# ITM2A (Integral membrane protein 2), Gallus gallus [F1P4X6]

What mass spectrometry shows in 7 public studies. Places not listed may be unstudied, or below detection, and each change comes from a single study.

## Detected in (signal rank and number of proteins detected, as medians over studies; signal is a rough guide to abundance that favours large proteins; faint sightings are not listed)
• blood plasma: no. 370 of 660 (1 study)
• bursa of Fabricius (Gallus gallus with Reticuloendotheliosis virus): no. 2000 of 5600 (1 study)
• DT40 cells: no. 2600 of 5100 (2 studies, 2400 to 2800)
• brain: no. 3300 of 6300 (1 study)

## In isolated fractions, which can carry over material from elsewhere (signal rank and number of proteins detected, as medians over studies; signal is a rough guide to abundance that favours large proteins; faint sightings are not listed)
• egg yolk, extracellular vesicles: no. 110 of 490 (1 study)

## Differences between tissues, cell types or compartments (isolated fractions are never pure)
• migrasomes (collagen) vs cell body [Gallus gallus embryo cells]: 1.9x higher (n=3)
• migrasomes (trypsin) vs cell body [Gallus gallus embryo cells]: 1.7x higher (n=2)